**argB, probable in Haloferax volcanii**

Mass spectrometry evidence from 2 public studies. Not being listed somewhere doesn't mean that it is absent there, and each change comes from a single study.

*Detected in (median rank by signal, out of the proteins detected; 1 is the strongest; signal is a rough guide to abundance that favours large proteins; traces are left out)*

cultured cells; rank 400 of 2200 (1 study)

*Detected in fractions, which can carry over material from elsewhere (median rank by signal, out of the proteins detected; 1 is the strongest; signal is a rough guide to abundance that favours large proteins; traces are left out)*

cultured cells, soluble fraction; rank 110 of 2200 (1 study)
cultured cells, membranes; rank 280 of 2200 (1 study)